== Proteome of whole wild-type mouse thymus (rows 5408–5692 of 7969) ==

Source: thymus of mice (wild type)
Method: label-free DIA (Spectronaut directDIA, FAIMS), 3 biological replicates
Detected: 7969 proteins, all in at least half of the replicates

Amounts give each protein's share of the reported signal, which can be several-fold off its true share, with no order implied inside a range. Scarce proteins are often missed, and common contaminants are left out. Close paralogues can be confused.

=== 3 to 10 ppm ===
Gene	Accession
Abcc1	O35379
Abcd4	O89016
Actr6	Q9D864
Adat3	Q6PAT0
Adgre1	Q61549
Adhfe1	Q8R0N6
Aebp1	Q640N1
Aida	Q8C4Q6
Akna	Q80VW7
Alg11	Q3TZM9
Ambp	Q07456
Aptx	Q7TQC5
Arid4b	A2CG63
Armc7	Q3UJZ3
Armh3	Q6PD19
Arrdc1	Q99KN1
Asap1	Q9QWY8
Atp9b	P98195
B3galt6	Q91Z92
Bcat1	P24288
Bcl2l11	O54918
Bloc1s5	Q8R015
Bpnt2	Q80V26
Brf1	Q8CFK2
Brms1l	Q3U1T3
Bsdc1	Q80Y55
Calb2	Q08331
Capn5	O08688
Cbfa2t3	O54972
Cblb	Q3TTA7
Ccdc127	Q3TC33
Ccdc134	Q8C7V8
Ccdc137	Q8R0K4
Ccdc28a	Q8CEI3
Cd200	O54901
Cd38	P56528
Cdc42ep4	Q9JM96
Cdc42se2	Q8BGH7
Cdh5	P55284
Cds1	P98191
Cenph	Q9QYM8
Cenpi	Q8K1K4
Cenpm	Q9CQA0
Cenpu	Q8C4M7
Cep192	E9Q4Y4
Cerk	Q8K4Q7
Clcn7	O70496
Clec7a	Q6QLQ4
Clspn	Q80YR7
Cmc2	Q8K199
Cmtm7	Q9ESD6
Cox15	Q8BJ03
Cpn2	Q9DBB9
Ctdsp1	P58466
Ctsh	P49935
Cuedc2	Q9CXX9
Cyp2a5	P20852
Daam1	Q8BPM0
Daglb	Q91WC9
Dbn1	Q9QXS6
Derl2	Q8BNI4
Diaph3	Q9Z207
Dis3l	Q8C0S1
Dnajc19	Q9CQV7
Dnttip1	Q99LB0
Dohh	Q99LN9
Dpcd	Q8BPA8
Dtx2	Q8R3P2
Ect2	Q07139
Eef1akmt2	Q9D853
Eif4e2	Q8BMB3
Erich1	E9PY43
Etv3	Q8R4Z4
Eya3	P97480
Fabp1	P12710
Fads1	Q920L1
Fam76a	Q922G2
Fermt1	P59113
Fgd2	Q8BY35
Fig4	Q91WF7
FRRS1	Q8K385
Galnt10	Q6P9S7
Gbp5	Q8CFB4
Gdpgp1	Q3TLS3
Get1	Q8K0D7
Gga3	Q8BMI3
Gk5	Q8BX05
Gm12250	Q0GUM3
Gosr1	O88630
Gpatch1	Q9DBM1
Gpn3	Q9D3W4
Gps2	Q921N8
Grap	Q9CX99
Gskip	Q8BGR8
Haus8	Q99L00
Herc1	E9PZP8
Hint3	Q9CPS6
Hmmr	Q00547
Hook2	Q7TMK6
Hsf1	P38532
Hspa1l	P16627
Hycc1	Q6P9N1
Igsf8	Q8R366
Inip	Q3TXT3
Insr	P15208
Ints15	Q8BGA7
Ireb2	Q811J3
Irf5	P56477
Irf9	Q61179
Itga5	P11688
Itgb1bp1	O35671
Jade2	Q6ZQF7
Kansl1	Q80TG1
Kbtbd4	Q8R179
Kcmf1	Q80UY2
Kdm2b	Q6P1G2
Khdc4	Q3TCX3
Kidins220	E9Q9B7
Kif16b	B1AVY7
Kif20a	P97329
Ksr1	Q61097
Llgl2	Q3TJ91
Lrrc41	Q8K1C9
Lrrc8a	Q80WG5
Maged1	Q9QYH6
Map7	O88735
Marf1	Q8BJ34
Mcur1	Q9CXD6
Med25	Q8VCB2
Med29	Q9DB91
Med8	Q9D7W5
Mettl17	Q3U2U7
Mga	A2AWL7
Micall1	Q8BGT6
Micall2	Q3TN34
Micu1	Q8VCX5
Mocos	Q14CH1
Mpp2	Q9WV34
Mrps10	Q80ZK0
Mrps12	O35680
Mrps17	Q9CQE3
Msl3	Q9WVG9
Msrb2	Q78J03
Mterf2	Q8BKY8
Mtmr6	Q8VE11
Mvb12b	Q6KAU4
Mvd	Q99JF5
Myadm	O35682
Myo1e	E9Q634
Ncf1	Q09014
Ncoa2	Q61026
Neil1	Q8K4Q6
Nfix	P70257
Nfrkb	Q6PIJ4
Ngp	O08692
Nlrx1	Q3TL44
Nopchap1	Q9CX66
Nrde2	Q80XC6
Nsl1	Q8K305
Nsun5	Q8K4F6
Nudt7	Q99P30
Nuf2	Q99P69
Odf2	A3KGV1
Ogfod1	Q3U0K8
Orc2	Q60862
Orc3	Q9JK30
Oxsm	Q9D404
Pak1	O88643
Papolg	Q6PCL9
Pars2	Q8CFI5
Pfdn4	Q3UWL8
Phactr4	Q501J7
Pigb	Q9JJQ0
Pigx	Q99LV7
Pip5k1c	O70161
Pisd	Q8BSF4
Pkp4	Q68FH0
Plekha1	Q8BUL6
Pomp	Q9CQT5
Pop5	Q9DB28
Ppm1d	Q9QZ67
Proser1	Q5PRE5
Prr12	E9PYL2
Ptar1	A0A494B9V8
Pter	Q60866
Ptgfrn	Q9WV91
Ptk2	P34152
Ptpn14	Q62130
Ptpra	P18052
Pttg1ip	Q8R143
Q9CWU4	Q9CWU4
Qpctl	Q8BH73
Rab11fip5	Q8R361
Rabl3	Q9D4V7
Rapgef1	A0A5F8MPI9
Rbm47	Q91WT8
Rchy1	Q9CR50
Reg3g	O09049
Relb	Q04863
Rfx5	Q9JL61
Rint1	Q8BZ36
Rlig1	Q8BHN7
Rnaseh1	O70338
Rnpepl1	G5E872
Rps6ka4	Q9Z2B9
Rreb1	Q3UH06
Rsbn1l	D3Z0K6
Rsrp1	Q3UC65
Sall2	Q9QX96
Samd4b	Q80XS6
Scamp1	Q8K021
Scrn3	Q3TMH2
Septin4	P28661
Sik3	Q6P4S6
Sin3b	Q62141
Sit1	Q8C503
Slc12a2	P55012
Slc1a4	O35874
Slc25a15	Q9WVD5
Slc25a46	Q9CQS4
Slc33a1	Q99J27
Slc36a1	Q8K4D3
Slc39a7	Q31125
Slc7a6os	Q7TPE5
Slc9a9	Q8BZ00
Slfn1	Q9Z0I7
Smad5	P97454
Smg5	Q6ZPY2
Snx29	Q9D3S3
Sorbs1	Q62417
Sos1	Q62245
Spc25	Q3UA16
Sphk1	Q8CI15
Spryd7	Q3TFQ1
Stard3nl	Q9DCI3
Synm	Q70IV5
Taf8	Q9EQH4
Tanc1	Q0VGY8
Tatdn1	Q6P8M1
Tbc1d4	Q8BYJ6
Tbc1d8b	A3KGB4
Tcf3	P15806
Tefm	Q5SSK3
Terf1	P70371
Thbs1	P35441
Tjap1	Q9DCD5
Tmed1	Q3V009
Tmem131l	Q3U3D7
Tmem223	Q9CQE2
Tmem87a	Q8BXN9
Tnfaip3	Q60769
Tnik	P83510
Tnip1	Q9WUU8
Tnrc6c	Q3UHC0
Tor3a	Q9ER38
Tpmt	O55060
Trappc10	Q3TLI0
Trim47	Q8C0E3
Tsc22d1	P62500
Tsen2	Q6P7W5
Tspan14	Q8QZY6
Tspyl1	O88852
Ttpal	Q9D3D0
Ubac1	Q8VDI7
Ubn1	Q4G0F8
Ubr3	Q5U430
Uqcc3	Q8K2T4
Usp12	Q9D9M2
Uvrag	Q8K245
Vamp4	O70480
Vwf	Q8CIZ8
Wdr24	Q8CFJ9
Wdr45	Q91VM3
Wdr45b	Q9CR39
Wdr7	Q920I9
Yap1	P46938
Yipf4	Q8C407
Zbtb11	G5E8B9
Zbtb2	Q3V3W4
Zbtb7a	O88939
Zfp384	E9Q1A5
Zfp808	B8JJZ4
Zfyve19	Q9DAZ9
Znf830	Q8R1N0
Zscan21	Q07231